Title: ATP synthase E chain (At3g01130), Arabidopsis thaliana

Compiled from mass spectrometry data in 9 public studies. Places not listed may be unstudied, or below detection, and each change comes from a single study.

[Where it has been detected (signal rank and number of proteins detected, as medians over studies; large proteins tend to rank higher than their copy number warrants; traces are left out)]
- embryo: no. 870 of 1900 (1 study)
- seed: no. 1900 of 7800 (1 study)
- root: no. 2200 of 6600 (3 studies, 1500 to 2300)
- whole plant: no. 2000 of 4600 (2 studies, 1800 to 2200)

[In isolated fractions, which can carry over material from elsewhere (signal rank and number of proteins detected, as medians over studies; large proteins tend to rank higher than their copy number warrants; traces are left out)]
- leaf, thylakoid membranes: no. 560 of 2000 (1 study)

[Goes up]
- ciaf1-1 mutant vs wild type Col-0 [leaves of mature rosette of Arabidopsis thaliana]: 1.3x (n=2)

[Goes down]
- nitrogen starvation vs control with nitrogen [Arabidopsis thaliana Col-0 plants]: 2.1x (n=4)
- nitrogen starvation vs control with nitrogen, in atg5 knockout [Arabidopsis thaliana plants]: 1.8x (n=4)
- nitrogen starvation vs control with nitrogen, in atg7 knockout [Arabidopsis thaliana plants]: 1.6x (n=4)
- nitrogen starvation vs control with nitrogen, in atg8 nine-gene mutant [Arabidopsis thaliana plants]: 1.9x (n=4)